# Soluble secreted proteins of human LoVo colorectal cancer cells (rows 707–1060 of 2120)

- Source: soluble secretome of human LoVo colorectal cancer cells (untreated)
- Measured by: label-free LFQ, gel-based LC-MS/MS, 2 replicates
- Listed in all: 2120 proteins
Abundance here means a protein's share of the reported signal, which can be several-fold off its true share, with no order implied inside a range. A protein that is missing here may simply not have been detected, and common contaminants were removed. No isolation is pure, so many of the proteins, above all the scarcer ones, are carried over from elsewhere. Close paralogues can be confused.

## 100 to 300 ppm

| gene name | protein name |
| --- | --- |
| ACTL6A/ACTL6B | Actin-like protein 6A |
| ADISSP | Adipose-secreted signaling protein |
| AGA | N(4)-(beta-N-acetylglucosaminyl)-L-asparaginase |
| AGL | Glycogen debranching enzyme |
| AGR3 | Anterior gradient protein 3 |
| AKR1B10 | Aldo-keto reductase family 1 member B10 |
| AP1B1 | AP-1 complex subunit beta-1 |
| AP1M2 | AP-1 complex subunit mu-2 |
| ASAH1 | Acid ceramidase |
| ATP6AP1 | V-type proton ATPase subunit S1 |
| ATP6V1A | V-type proton ATPase catalytic subunit A |
| B4GALT4 | Beta-1,4-galactosyltransferase 4 |
| BLVRA | Biliverdin reductase A |
| BZW2 | eIF5-mimic protein 1 |
| CANT1 | Soluble calcium-activated nucleotidase 1 |
| CAPNS1/CAPNS2 | Calpain small subunit 1 |
| CNPY2 | Protein canopy homolog 2 |
| COPE | Coatomer subunit epsilon |
| COPS2 | COP9 signalosome complex subunit 2 |
| COPS5 | COP9 signalosome complex subunit 5 |
| COPS6 | COP9 signalosome complex subunit 6 |
| CORO1B | Coronin-1B |
| CPSF6 | Cleavage and polyadenylation specificity factor subunit 6 |
| CRIP1 | Cysteine-rich protein 1 |
| CRK | Adapter molecule crk |
| CRKL | Crk-like protein |
| CSRP1 | Cysteine and glycine-rich protein 1 |
| CTTN | Src substrate cortactin |
| DAZAP1 | DAZ-associated protein 1 |
| DCTPP1 | dCTP pyrophosphatase 1 |
| DDR1/DDR2 | Epithelial discoidin domain-containing receptor 1 |
| DDX1 | ATP-dependent RNA helicase DDX1 |
| DDX42 | ATP-dependent RNA helicase DDX42 |
| DDX5 | Probable ATP-dependent RNA helicase DDX5 |
| DHX15 | ATP-dependent RNA helicase DHX15 |
| DNPH1 | 5-hydroxymethyl-dUMP N-hydrolase |
| DSP | Desmoplakin |
| DTYMK | Thymidylate kinase |
| DYNLL1 | Dynein light chain 1, cytoplasmic |
| EFNA1 | Ephrin-A1 |
| EFTUD2 | 116 kDa U5 small nuclear ribonucleoprotein component |
| EIF3I | Eukaryotic translation initiation factor 3 subunit I |
| EIF3J | Eukaryotic translation initiation factor 3 subunit J |
| EIF3K | Eukaryotic translation initiation factor 3 subunit K |
| EIF3M | Eukaryotic translation initiation factor 3 subunit M |
| EIF4A3 | Eukaryotic initiation factor 4A-III |
| EIF4G1 | Eukaryotic translation initiation factor 4 gamma 1 |
| EIF5B | Eukaryotic translation initiation factor 5B |
| EPS8 | Epidermal growth factor receptor kinase substrate 8 |
| ERO1A | ERO1-like protein alpha |
| FKBP2 | Peptidyl-prolyl cis-trans isomerase FKBP2 |
| GALNT7 | N-acetylgalactosaminyltransferase 7 |
| GLUL | Glutamine synthetase |
| GNPNAT1 | Glucosamine 6-phosphate N-acetyltransferase |
| GPC1 | Glypican-1 |
| GSTK1 | Glutathione S-transferase kappa 1 |
| GUSB | Beta-glucuronidase |
| HLA-A | HLA class I histocompatibility antigen, A alpha chain |
| HMGCS1 | Hydroxymethylglutaryl-CoA synthase, cytoplasmic |
| HNRNPA0 | Heterogeneous nuclear ribonucleoprotein A0 |
| HNRNPDL | Heterogeneous nuclear ribonucleoprotein D-like |
| HNRNPM | Heterogeneous nuclear ribonucleoprotein M |
| IFI30 | Gamma-interferon-inducible lysosomal thiol reductase |
| IGFBP6 | Insulin-like growth factor-binding protein 6 |
| ITPA | Inosine triphosphate pyrophosphatase |
| LACTB2 | Endoribonuclease LACTB2 |
| LAP3 | Cytosol aminopeptidase |
| LARS1 | Leucine--tRNA ligase, cytoplasmic |
| LDLR | Low-density lipoprotein receptor |
| LTBP1 | Latent-transforming growth factor beta-binding protein 1 |
| LYPLA2 | Acyl-protein thioesterase 2 |
| MACROH2A1 | Core histone macro-H2A.1 |
| MAN2A1 | Alpha-mannosidase 2 |
| MCTS1 | Malignant T-cell-amplified sequence 1 |
| METRNL | Meteorin-like protein |
| MRPL12 | Large ribosomal subunit protein bL12m |
| MRTO4 | mRNA turnover protein 4 homolog |
| MYL12A/MYL12B/MYL9 | Myosin regulatory light chain 12A |
| NANS | N-acetylneuraminate-9-phosphate synthase |
| NAPA | Alpha-soluble NSF attachment protein |
| NPM3 | Nucleoplasmin-3 |
| NSFL1C | NSFL1 cofactor p47 |
| NT5DC1 | 5'-nucleotidase domain-containing protein 1 |
| PABPC4/PABPC4L | Polyadenylate-binding protein 4 |
| PACSIN2 | Protein kinase C and casein kinase substrate in neurons protein 2 |
| PCDH1 | Protocadherin-1 |
| PCNP | PEST proteolytic signal-containing nuclear protein |
| PCOLCE2 | Procollagen C-endopeptidase enhancer 2 |
| PDCD5 | Programmed cell death protein 5 |
| PDXK | Pyridoxal kinase |
| PFDN5 | Prefoldin subunit 5 |
| PFDN6 | Prefoldin subunit 6 |
| PLOD2 | Procollagen-lysine,2-oxoglutarate 5-dioxygenase 2 |
| PLPBP | Pyridoxal phosphate homeostasis protein |
| PLRG1 | Pleiotropic regulator 1 |
| PLS3 | Plastin-3 |
| PMM2 | Phosphomannomutase 2 |
| PPP3CA | Protein phosphatase 3 catalytic subunit alpha |
| PPT1 | Palmitoyl-protein thioesterase 1 |
| PREP | Prolyl endopeptidase |
| PRSS23 | Serine protease 23 |
| PSMB7 | Proteasome subunit beta type-7 |
| PSMC2 | 26S proteasome regulatory subunit 7 |
| PSMD13 | 26S proteasome non-ATPase regulatory subunit 13 |
| PSMD3 | 26S proteasome non-ATPase regulatory subunit 3 |
| PSMD5 | 26S proteasome non-ATPase regulatory subunit 5 |
| PSME3 | Proteasome activator complex subunit 3 |
| PTPA | Serine/threonine-protein phosphatase 2A activator |
| PTPRF | Receptor-type tyrosine-protein phosphatase F |
| PYCARD | Apoptosis-associated speck-like protein containing a CARD |
| RAP2B | Ras-related protein Rap-2b |
| RNASE4 | Ribonuclease 4 |
| RPA1 | Replication protein A 70 kDa DNA-binding subunit |
| RPL23A | Large ribosomal subunit protein uL23 |
| RPLP2/RPLP1 | Large ribosomal subunit protein P2 |
| RPS14 | Small ribosomal subunit protein uS11 |
| RPS19 | Small ribosomal subunit protein eS19 |
| RPS27 | Small ribosomal subunit protein eS27 |
| RPS3A | Small ribosomal subunit protein eS1 |
| RPS4X | Small ribosomal subunit protein eS4, X isoform |
| RPS5 | Small ribosomal subunit protein uS7 |
| RPS8 | Small ribosomal subunit protein eS8 |
| RPS9 | Small ribosomal subunit protein uS4 |
| RRBP1 | Ribosome-binding protein 1 |
| RSU1 | Ras suppressor protein 1 |
| SARS1 | Serine--tRNA ligase, cytoplasmic |
| SEMA3C | Semaphorin-3C |
| SERPINH1 | Serpin H1 |
| SF3A3 | Splicing factor 3A subunit 3 |
| SF3B1 | Splicing factor 3B subunit 1 |
| SMC1A | Structural maintenance of chromosomes protein 1A |
| SMPDL3A | Cyclic GMP-AMP phosphodiesterase SMPDL3A |
| SPINT2 | Kunitz-type protease inhibitor 2 |
| SRSF1 | Serine/arginine-rich splicing factor 1 |
| SRSF7 | Serine/arginine-rich splicing factor 7 |
| SUGT1 | Protein SGT1 homolog |
| TBL1XR1/TBL1X/TBL1Y | F-box-like/WD repeat-containing protein TBL1XR1 |
| TCEA1 | Transcription elongation factor A protein 1 |
| TCERG1/TCERG1L | Transcription elongation regulator 1 |
| TES | Testin |
| TMEM177 | Transmembrane protein 177 |
| TNPO1 | Transportin-1 |
| TOP1/TOP1MT | DNA topoisomerase 1 |
| TUBB/TUBB8B | Tubulin beta chain |
| TWSG1 | Twisted gastrulation protein homolog 1 |
| UBE2D3 | Ubiquitin-conjugating enzyme E2 D3 |
| UBE2V2 | Ubiquitin-conjugating enzyme E2 variant 2 |
| UGGT1 | UDP-glucose:glycoprotein glucosyltransferase 1 |
| UGP2 | UTP--glucose-1-phosphate uridylyltransferase |
| ULBP2/RAET1G/RAET1L | UL16-binding protein 2 |
| UROD | Uroporphyrinogen decarboxylase |
| USP7 | Ubiquitin carboxyl-terminal hydrolase 7 |
| VAPB | Vesicle-associated membrane protein-associated protein B/C |
| VAT1 | Synaptic vesicle membrane protein VAT-1 homolog |
| VBP1 | Prefoldin subunit 3 |
| VPS28 | Vacuolar protein sorting-associated protein 28 homolog |
| WDR12 | Ribosome biogenesis protein WDR12 |
| YARS1 | Tyrosine--tRNA ligase, cytoplasmic |
| YKT6 | Synaptobrevin homolog YKT6 |

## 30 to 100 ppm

| gene name | description |
| --- | --- |
| ACAT1 | Acetyl-CoA acetyltransferase, mitochondrial |
| ADAM17 | Disintegrin and metalloproteinase domain-containing protein 17 |
| ADAM19 | Disintegrin and metalloproteinase domain-containing protein 19 |
| ADPRS | ADP-ribosylhydrolase ARH3 |
| ADSS2/ADSS1 | Adenylosuccinate synthetase isozyme 2 |
| AIP | AH receptor-interacting protein |
| ALDH7A1 | Alpha-aminoadipic semialdehyde dehydrogenase |
| ALDH9A1 | 4-trimethylaminobutyraldehyde dehydrogenase |
| AP1G1 | AP-1 complex subunit gamma-1 |
| AP2A1 | AP-2 complex subunit alpha-1 |
| ARPC1A | Actin-related protein 2/3 complex subunit 1A |
| ASNS | Asparagine synthetase [glutamine-hydrolyzing] |
| BAX | Apoptosis regulator BAX |
| CADM4 | Cell adhesion molecule 4 |
| CAPN2 | Calpain-2 catalytic subunit |
| CBR3 | Carbonyl reductase [NADPH] 3 |
| CBX1 | Chromobox protein homolog 1 |
| CD46 | Membrane cofactor protein |
| CD55 | Complement decay-accelerating factor |
| CEACAM5 | Cell adhesion molecule CEACAM5 |
| CEACAM6 | Cell adhesion molecule CEACAM6 |
| CHRAC1 | Chromatin accessibility complex protein 1 |
| CLTA | Clathrin light chain A |
| COPB1 | Coatomer subunit beta |
| COPG1 | Coatomer subunit gamma-1 |
| CRIP2 | Cysteine-rich protein 2 |
| CSTF1 | Cleavage stimulation factor subunit 1 |
| CZIB | CXXC motif containing zinc binding protein |
| DCUN1D1 | DCN1-like protein 1 |
| DDB2 | DNA damage-binding protein 2 |
| DDX6 | Probable ATP-dependent RNA helicase DDX6 |
| DENR | Density-regulated protein |
| DIABLO | Diablo IAP-binding mitochondrial protein |
| DKC1 | H/ACA ribonucleoprotein complex subunit DKC1 |
| DRG1 | Developmentally-regulated GTP-binding protein 1 |
| DTD1 | D-aminoacyl-tRNA deacylase 1 |
| DUSP3 | Dual specificity protein phosphatase 3 |
| ECHS1 | Enoyl-CoA hydratase, mitochondrial |
| ECI1 | Enoyl-CoA delta isomerase 1, mitochondrial |
| EFNA5 | Ephrin-A5 |
| EFNB2 | Ephrin-B2 |
| EHD4 | EH domain-containing protein 4 |
| EIF1 | Eukaryotic translation initiation factor 1 |
| EIF2S2 | Eukaryotic translation initiation factor 2 subunit 2 |
| EIF3E | Eukaryotic translation initiation factor 3 subunit E |
| EIF3F | Eukaryotic translation initiation factor 3 subunit F |
| EIF3G | Eukaryotic translation initiation factor 3 subunit G |
| EIF4B | Eukaryotic translation initiation factor 4B |
| EIF5 | Eukaryotic translation initiation factor 5 |
| ELOB | Elongin-B |
| ELOC | Elongin-C |
| EML2 | Echinoderm microtubule-associated protein-like 2 |
| ENOPH1 | Enolase-phosphatase E1 |
| EPHA4 | Ephrin type-A receptor 4 |
| EPHB2 | Ephrin type-B receptor 2 |
| EPHB4/EPHA8 | Ephrin type-B receptor 4 |
| FABP1 | Fatty acid-binding protein, liver |
| FAH | Fumarylacetoacetase |
| FBP1 | Fructose-1,6-bisphosphatase 1 |
| GALM | Galactose mutarotase |
| GBE1 | 1,4-alpha-glucan-branching enzyme |
| GEMIN5 | Gem-associated protein 5 |
| GLB1/GLB1L | Beta-galactosidase |
| GRHPR | Glyoxylate reductase/hydroxypyruvate reductase |
| HAPLN3 | Hyaluronan and proteoglycan link protein 3 |
| HCFC1/HCFC2 | Host cell factor 1 |
| HMBS | Porphobilinogen deaminase |
| HNRNPU | Heterogeneous nuclear ribonucleoprotein U |
| HSP90AB2P | Putative heat shock protein HSP 90-beta 2 |
| IDE | Insulin-degrading enzyme |
| IDI1/IDI2 | Isopentenyl-diphosphate Delta-isomerase 1 |
| IGFBP7 | Insulin-like growth factor-binding protein 7 |
| IMPDH2 | Inosine-5'-monophosphate dehydrogenase 2 |
| IPO7 | Importin-7 |
| KPNA2 | Importin subunit alpha-1 |
| LAD1 | Ladinin-1 |
| LAMB2 | Laminin subunit beta-2 |
| LCP1 | Plastin-2 |
| LIN7C/LIN7A/LIN7B | Protein lin-7 homolog C |
| LIPA | Lysosomal acid lipase/cholesteryl ester hydrolase |
| LIPG | Endothelial lipase |
| LSM2 | U6 snRNA-associated Sm-like protein LSm2 |
| LSM6 | U6 snRNA-associated Sm-like protein LSm6 |
| LUC7L2 | Putative RNA-binding protein Luc7-like 2 |
| MAP2K1 | Dual specificity mitogen-activated protein kinase kinase 1 |
| MATN2 | Matrilin-2 |
| MATR3 | Matrin-3 |
| MCM6 | DNA replication licensing factor MCM6 |
| MGAT5/CCDC126 | Alpha-1,6-mannosylglycoprotein 6-beta-N-acetylglucosaminyltransferase A |
| MOB1A | MOB kinase activator 1A |
| MTREX | Exosome RNA helicase MTR4 |
| MVP | Major vault protein |
| MYL3/MYL4 | Myosin light chain 3 |
| NAA25 | N-alpha-acetyltransferase 25, NatB auxiliary subunit |
| NAP1L1 | Nucleosome assembly protein 1-like 1 |
| NECTIN2 | Nectin-2 |
| NID2 | Nidogen-2 |
| NIF3L1 | NIF3-like protein 1 |
| NLN | Neurolysin, mitochondrial |
| NUDT3 | Diphosphoinositol polyphosphate phosphohydrolase 1 |
| NUDT9 | ADP-ribose pyrophosphatase, mitochondrial |
| OAF | Out at first protein homolog |
| OSBP | Oxysterol-binding protein 1 |
| PAIP1 | Polyadenylate-binding protein-interacting protein 1 |
| PDCD10 | Programmed cell death protein 10 |
| PDLIM5 | PDZ and LIM domain protein 5 |
| PFKP | ATP-dependent 6-phosphofructokinase, platelet type |
| PHPT1 | 14 kDa phosphohistidine phosphatase |
| PIN1/PIN1P1 | Peptidyl-prolyl cis-trans isomerase NIMA-interacting 1 |
| PIN4 | Peptidyl-prolyl cis-trans isomerase NIMA-interacting 4 |
| PITHD1 | PITH domain-containing protein 1 |
| PLIN3 | Perilipin-3 |
| PODXL | Podocalyxin |
| POLE3 | DNA polymerase epsilon subunit 3 |
| POLR2H | DNA-directed RNA polymerases I, II, and III subunit RPABC3 |
| POTEE/POTEKP | POTE ankyrin domain family member E |
| PPAT | Amidophosphoribosyltransferase |
| PPCS | Phosphopantothenate--cysteine ligase |
| PPID | Peptidyl-prolyl cis-trans isomerase D |
| PPIF | Peptidyl-prolyl cis-trans isomerase F, mitochondrial |
| PPP2CA | Serine/threonine-protein phosphatase 2A catalytic subunit alpha isoform |
| PPP2R2A/PPP2R2C/PPP2R2B | Serine/threonine-protein phosphatase 2A 55 kDa regulatory subunit B alpha isoform |
| PPP5C | Serine/threonine-protein phosphatase 5 |
| PPT2 | Lysosomal thioesterase PPT2 |
| PRDM10 | PR domain zinc finger protein 10 |
| PRMT5 | Protein arginine N-methyltransferase 5 |
| PRNP | Major prion protein |
| PRPS1 | Ribose-phosphate pyrophosphokinase 1 |
| PSMC1 | 26S proteasome regulatory subunit 4 |
| PSMC6 | 26S proteasome regulatory subunit 10B |
| PSMD1 | 26S proteasome non-ATPase regulatory subunit 1 |
| PSMD12 | 26S proteasome non-ATPase regulatory subunit 12 |
| PSMD7 | 26S proteasome non-ATPase regulatory subunit 7 |
| PTGFRN | Prostaglandin F2 receptor negative regulator |
| PURA | Transcriptional activator protein Pur-alpha |
| PYGL | Glycogen phosphorylase, liver form |
| RAB14 | Ras-related protein Rab-14 |
| RAB5C | Ras-related protein Rab-5C |
| RAB6A | Ras-related protein Rab-6A |
| RAD23B | UV excision repair protein RAD23 homolog B |
| RANGAP1 | Ran GTPase-activating protein 1 |
| RARRES2 | Retinoic acid receptor responder protein 2 |
| RBBP9 | Serine hydrolase RBBP9 |
| RBM12 | RNA-binding protein 12 |
| RPA2 | Replication protein A 32 kDa subunit |
| RPL13 | Large ribosomal subunit protein eL13 |
| RPL15 | Large ribosomal subunit protein eL15 |
| RPL7 | Large ribosomal subunit protein uL30 |
| RPLP1 | Large ribosomal subunit protein P1 |
| RPRD1B | Regulation of nuclear pre-mRNA domain-containing protein 1B |
| RPS13 | Small ribosomal subunit protein uS15 |
| RPS15A | Small ribosomal subunit protein uS8 |
| RPS25 | Small ribosomal subunit protein eS25 |
| RPS26/RPS26P11 | Small ribosomal subunit protein eS26 |
| RRP9 | U3 small nucleolar RNA-interacting protein 2 |
| RTN3 | Reticulon-3 |
| RTN4 | Reticulon-4 |
| RTRAF | RNA transcription, translation and transport factor protein |
| SAFB2 | Scaffold attachment factor B2 |
| SEC13 | Protein SEC13 homolog |
| SEC22B | Vesicle-trafficking protein SEC22b |
| SEC23B | Protein transport protein Sec23B |
| SEC24C | Protein transport protein Sec24C |
| SEC31A | Protein transport protein Sec31A |
| SEPHS1 | Selenide, water dikinase 1 |
| SEPTIN9 | Septin-9 |
| SF1 | Splicing factor 1 |
| SF3B2 | Splicing factor 3B subunit 2 |
| SF3B6 | Splicing factor 3B subunit 6 |
| SGTA | Small glutamine-rich tetratricopeptide repeat-containing protein alpha |
| SHMT1 | Serine hydroxymethyltransferase, cytosolic |
| SKP1 | S-phase kinase-associated protein 1 |
| SMS | Spermine synthase |
| SNRPA1 | U2 small nuclear ribonucleoprotein A' |
| SNX3 | Sorting nexin-3 |
| SOD2 | Superoxide dismutase [Mn], mitochondrial |
| SRP9 | Signal recognition particle 9 kDa protein |
| SRSF10/SRSF12 | Serine/arginine-rich splicing factor 10 |
| SRSF2 | Serine/arginine-rich splicing factor 2 |
| SUMF2 | Inactive C-alpha-formylglycine-generating enzyme 2 |
| TBCB | Tubulin-folding cofactor B |
| TGFB1 | Transforming growth factor beta-1 proprotein |
| TIAL1 | Nucleolysin TIAR |
| TJP1 | Tight junction protein 1 |
| TMOD3/TMOD1 | Tropomodulin-3 |
| TNFRSF12A | Tumor necrosis factor receptor superfamily member 12A |
| TOR1B | Torsin-1B |
| TP53I3 | Quinone oxidoreductase PIG3 |
| TPD52L2 | Tumor protein D54 |
| TRAP1 | Heat shock protein 75 kDa, mitochondrial |
| TRAPPC3 | Trafficking protein particle complex subunit 3 |
| TRIM28 | Transcription intermediary factor 1-beta |
| TSNAX | Translin-associated protein X |
| UFC1 | Ubiquitin-fold modifier-conjugating enzyme 1 |
| XPNPEP1 | Xaa-Pro aminopeptidase 1 |